addA (helicase-exonuclease AddAB subunit AddA) in Enterococcus faecalis

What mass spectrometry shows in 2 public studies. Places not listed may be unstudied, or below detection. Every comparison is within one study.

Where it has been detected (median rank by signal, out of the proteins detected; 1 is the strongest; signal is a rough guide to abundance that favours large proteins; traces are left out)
  cultured cells | #490 of 1100 (2 studies, 300 to 680)

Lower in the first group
  Enterococcus faecalis OG1RF cultures in BHI broth | 4 h vs 1 h after dilution into fresh BHI | 1.7x (n=3)
  Enterococcus faecalis OG1RF cultures in BHI broth | 6 h vs 1 h after dilution into fresh BHI | 2.2x (n=3)